== POLG – DNA polymerase subunit gamma-1 in Homo sapiens (entries 1 to 163 of 326) ==

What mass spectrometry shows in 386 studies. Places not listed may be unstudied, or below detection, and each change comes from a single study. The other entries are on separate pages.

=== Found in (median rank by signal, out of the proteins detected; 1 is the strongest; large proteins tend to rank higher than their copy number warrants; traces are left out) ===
* soleus muscle  no. 260 of 5800 (1 study)
* skeletal muscle fibers  no. 180 of 1800 (3 studies, 71 to 220)
* K029A cells  no. 530 of 6600 (1 study)
* D283 Med cells  no. 930 of 9600 (1 study)
* cultured cancer cells  no. 1500 of 8300 (1 study)
* hepatocytes  no. 1200 of 5100 (3 studies, 990 to 2700)
* NCI-H929 cells  no. 1500 of 8500 (1 study)
* JJN-3 cells  no. 1700 of 8400 (1 study)
* skull  no. 1500 of 5100 (1 study)
* KBM-7 cells  no. 1900 of 7500 (1 study)
* proximal tubular epithelial cells  no. 1800 of 6400 (1 study)
* TEX cells  no. 2000 of 6800 (1 study)
* skin tumor  no. 2000 of 6500 (1 study)
* DKFZ-BT40 cells  no. 1900 of 5600 (1 study)
* SK-MEL-28 cells  no. 2200 of 7000 (2 studies, 1500 to 2900)
* intestine  no. 1300 of 2600 (1 study)
* LS174T cells  no. 2000 of 6000 (1 study)
* LPS141 cells  no. 2200 of 6600 (1 study)
* NALM-6 cells  no. 2400 of 8100 (1 study)
* hepatic stellate cells  no. 2100 of 6400 (1 study)
* BT-20 cells  no. 2400 of 8100 (1 study)
* 451Lu cells  no. 1800 of 4000 (1 study)
* MDA-MB-435 cells  no. 1300 of 2000 (1 study)
* T-REx-293 cells  no. 2500 of 7100 (2 studies, 1500 to 3500)
* GAMG cells  no. 2400 of 6600 (1 study)
* cardiac microtissues  no. 1600 of 2800 (1 study)
* Flp-In T-REx 293 cells  no. 2800 of 8300 (1 study)
* MDA-MB-468 cells  no. 2900 of 8800 (2 studies, 1900 to 3900)
* DKFZ-BT66 cells  no. 2400 of 5700 (1 study)
* myocardium  no. 2400 of 6000 (1 study)
* 2-cell embryo  no. 2500 of 6100 (1 study)
* liver spheroids  no. 2500 of 5900 (1 study)
* N/TERT-1 keratinocytes  no. 2700 of 6900 (1 study)
* VM-Cub-1 cells  no. 1600 of 2400 (1 study)
* AML cells  no. 2500 of 6000 (1 study)
* choroid plexus organoids  no. 2600 of 6300 (1 study)
* Ramos cells  no. 2700 of 6700 (2 studies, 1300 to 4100)
* T cells  no. 2100 of 4100 (2 studies, 1200 to 3000)
* occipital artery  no. 2200 of 4200 (1 study)
* HT-1080 cells  no. 3100 of 8500 (2 studies, 2200 to 4000)
* hepatocyte spheroids  no. 2000 of 3700 (1 study)
* cerebral cortex  no. 2100 of 3700 (1 study)
* KCNR cells  no. 3200 of 8700 (1 study)
* cerebellum  no. 2100 of 3800 (1 study)
* A549-ACE2 cells (Homo sapiens with Severe acute respiratory syndrome-related coronavirus)  no. 2600 of 5700 (1 study)
* cultured breast cell line  no. 2900 of 6900 (1 study)
* Merkel cell carcinoma xenograft tumor (Homo sapiens with Mus musculus)  no. 3600 of 11000 (1 study)
* HMC3 cells  no. 3200 of 8100 (2 studies, 2000 to 4400)
* cervical squamous cell carcinoma cells  no. 2900 of 6300 (1 study)
* HEK293 Flp-In cells  no. 3300 of 8400 (1 study)
* A549-ACE2 cells  no. 2800 of 6000 (2 studies, 2600 to 3000)
* A549-ACE2 cells (Homo sapiens with Severe acute respiratory syndrome coronavirus 2)  no. 2900 of 6000 (2 studies, 2500 to 3300)
* iPSC-derived cardiac cells  no. 3100 of 6800 (1 study)
* PSN1 cells  no. 3500 of 8900 (1 study)
* LS180 cells  no. 3900 of 11000 (1 study)
* CD4+ T cells  no. 3300 of 7700 (2 studies, 2100 to 4500)
* 1321N1 cells  no. 3900 of 11000 (1 study)
* Caco-2 cells  no. 3000 of 6000 (4 studies, 2000 to 4600)
* K562 cells  no. 3200 of 7000 (15 studies, middle half 2600 to 4500)
* adrenal gland  no. 3200 of 6900 (2 studies, 3000 to 3400)
* SK-MEL-2 cells  no. 3200 of 6600 (1 study)
* T-ALL cells  no. 3400 of 7500 (1 study)
* left atrium  no. 2900 of 5300 (1 study)
* HepG2 cells  no. 3500 of 7700 (13 studies, middle half 2500 to 4200)
* mature monocyte-derived dendritic cells  no. 2500 of 3800 (1 study)
* OCI-Ly1 cells  no. 3600 of 7900 (1 study)
* Hs 578T cells  no. 3000 of 5600 (2 studies, 2900 to 3100)
* liver  no. 3000 of 5600 (5 studies, 1800 to 3700)
* mature monocyte-derived dendritic cells (Homo sapiens with human herpesvirus 1)  no. 2500 of 3800 (1 study)
* MAST109 cells  no. 3800 of 8700 (1 study)
* mobilized peripheral blood CD34+ cells  no. 3700 of 8300 (1 study)
* MCF-7 cells  no. 3400 of 6900 (14 studies, middle half 2500 to 3800)
* monocyte-derived mature dendritic cells (Homo sapiens with Human alphaherpesvirus 1)  no. 2600 of 3900 (1 study)
* SW620 cells  no. 3500 of 7300 (2 studies, 3300 to 3800)
* monocyte-derived mature dendritic cells  no. 2600 of 3900 (1 study)
* right atrium  no. 3000 of 5300 (1 study)
* temporal artery  no. 2700 of 4200 (1 study)
* HAP1 cells  no. 3500 of 7200 (8 studies, middle half 2700 to 4400)
* induced hepatocytes  no. 3200 of 5900 (1 study)
* left ventricle  no. 3100 of 5600 (4 studies, 2200 to 4000)
* vertebra  no. 3100 of 5700 (1 study)
* prostate cancer organoids  no. 3500 of 7100 (1 study)
* mature monocyte-derived dendritic cells (Homo sapiens with human herpesvirus 2)  no. 2600 of 3800 (1 study)
* kidney tubular epithelial cells  no. 4000 of 9200 (1 study)
* THP-1 cells  no. 3100 of 5400 (2 studies, 1600 to 4500)
* U2OS cells  no. 3500 of 7000 (10 studies, middle half 2800 to 4000)
* Kasumi-1 cells  no. 3000 of 5200 (2 studies, 2100 to 4000)
* LS1034 cells  no. 3700 of 7900 (1 study)
* WM239A cells  no. 3600 of 7200 (1 study)
* pancreatic cancer cells  no. 3300 of 6300 (3 studies, 2100 to 4300)
* monocyte-derived mature dendritic cells (Homo sapiens with Human alphaherpesvirus 2)  no. 2600 of 3900 (1 study)
* SU.86.86 cells  no. 3800 of 7900 (1 study)
* SCC13 cells  no. 2800 of 4400 (1 study)
* HEK293 cells  no. 3600 of 7100 (22 studies, middle half 2900 to 4100)
* BE(2)-C cells  no. 3700 of 7400 (1 study)
* LNCaP cells  no. 3800 of 7600 (2 studies, 2400 to 5200)
* Huh7 cells (Homo sapiens with MERS coronavirus)  no. 3600 of 6900 (1 study)
* lymphoma cell lines  no. 4100 of 9100 (1 study)
* MIA PaCa-2 cells  no. 3600 of 6800 (5 studies, 2900 to 4600)
* MNT-1 cells  no. 3300 of 5800 (2 studies, 2300 to 4200)
* hESC-derived organoids  no. 3700 of 7200 (1 study)
* OCI-AML3 cells  no. 2900 of 4300 (1 study)
* Ewing sarcoma cells  no. 3800 of 7300 (1 study)
* HEK293T cells  no. 3800 of 7300 (17 studies, middle half 3300 to 4000)
* PANC-1 cells  no. 3900 of 7800 (3 studies, 3800 to 5000)
* SW480 cells  no. 3800 of 7400 (6 studies, 2700 to 5900)
* Huh7 cells  no. 3800 of 7500 (8 studies, middle half 3600 to 4600)
* MDA-MB-231 cells  no. 3800 of 7100 (6 studies, 1800 to 5100)
* iPSC-derived cardiomyocytes  no. 4200 of 8800 (2 studies, 3800 to 4500)
* iPSC-derived neuronal cells  no. 3900 of 7600 (1 study)
* RKO cells  no. 3700 of 7000 (5 studies, 2500 to 4200)
* OE33 cells  no. 3300 of 5500 (1 study)
* THP-1 macrophages (Homo sapiens with Vaccinia virus)  no. 3800 of 7200 (1 study)
* lung adenocarcinoma cells  no. 3800 of 7100 (2 studies, 2000 to 5600)
* EA.hy926 cells  no. 4000 of 7900 (2 studies, 4000 to 4100)
* MM.1S cells  no. 3800 of 6900 (4 studies, 2500 to 4800)
* iPSC-derived neurons  no. 4100 of 8200 (2 studies, 4100 to 4200)
* valve interstitial cells  no. 4000 of 7600 (1 study)
* KM12L4a cells  no. 3500 of 5600 (1 study)
* transplanted colon organoids  no. 3200 of 4700 (1 study)
* MOLT-4 cells  no. 3400 of 5600 (2 studies, 3400 to 3500)
* germinal vesicle oocytes  no. 3600 of 6000 (1 study)
* HCT116 cells  no. 3800 of 6700 (15 studies, middle half 3400 to 4000)
* Mast97 cells  no. 4300 of 8700 (1 study)
* patient-derived tumoroids  no. 3800 of 6600 (1 study)
* NCI-H2030 cells  no. 3700 of 6200 (1 study)
* kidney  no. 3700 of 6400 (1 study)
* SK-N-BE(2) cells  no. 3800 of 6600 (2 studies, 3500 to 4100)
* OV231 cells  no. 4000 of 7200 (1 study)
* THP-1 macrophages  no. 4000 of 7100 (1 study)
* colon organoids  no. 3500 of 5400 (2 studies, 2200 to 4700)
* SW1463 cells  no. 4400 of 8600 (1 study)
* CD34+ hematopoietic stem/progenitor cells  no. 4000 of 7000 (1 study)
* MCF10A cells  no. 4100 of 7300 (4 studies, 3200 to 5000)
* cultured adipocytes  no. 3700 of 6000 (1 study)
* 22Rv1 cells  no. 3900 of 6700 (3 studies, 2900 to 4600)
* SNU-C5 cells (Homo sapiens with Escherichia coli)  no. 4600 of 9100 (1 study)
* MCF7 and T47D cells  no. 4100 of 7400 (1 study)
* leukemic stem/progenitor cells  no. 4200 of 7800 (1 study)
* iPSC-derived microglia  no. 3900 of 6500 (3 studies, 450 to 4400)
* HEK293T cells (Homo sapiens with Severe acute respiratory syndrome coronavirus 2)  no. 3500 of 5200 (1 study)
* Jurkat cells  no. 4200 of 7500 (9 studies, middle half 3300 to 4600)
* cancer-associated fibroblasts  no. 3900 of 6400 (1 study)
* HT-29 cells  no. 4400 of 8300 (4 studies, 3400 to 5700)
* low-grade serous ovarian carcinoma cell lines  no. 3600 of 5500 (1 study)
* A549 cells (Homo sapiens with Influenza A virus)  no. 4600 of 8800 (2 studies, 3600 to 5500)
* SNU-C5 cells  no. 4400 of 8000 (1 study)
* Huh7 cells (Homo sapiens with SARS coronavirus)  no. 4000 of 6500 (1 study)
* gastric cancer cell lines  no. 4300 of 7500 (1 study)
* A375 cells  no. 4600 of 8600 (2 studies, 4000 to 5200)
* MOLM-13 cells  no. 4000 of 6600 (2 studies, 2500 to 5500)
* SH-SY5Y cells  no. 4500 of 8400 (9 studies, middle half 4300 to 4700)
* induced pluripotent stem cells  no. 4400 of 7800 (12 studies, middle half 4100 to 4600)
* KM12C cells  no. 4100 of 6800 (1 study)
* NCI-H660 cells  no. 4800 of 9500 (1 study)
* A549 cells (Homo sapiens with Influenza B virus)  no. 3600 of 5300 (1 study)
* MV4-11 cells  no. 4600 of 8400 (2 studies, 4100 to 5000)
* prefrontal cortex  no. 4600 of 8500 (1 study)
* HL-60 cells  no. 3700 of 5500 (2 studies, 3500 to 3900)
* A549 cells  no. 4300 of 7200 (15 studies, middle half 3600 to 4900)
* pancreas  no. 4000 of 6200 (1 study)
* iPSC-derived macrophages  no. 4800 of 9100 (1 study)
* SUM159PT cells  no. 4300 of 7200 (1 study)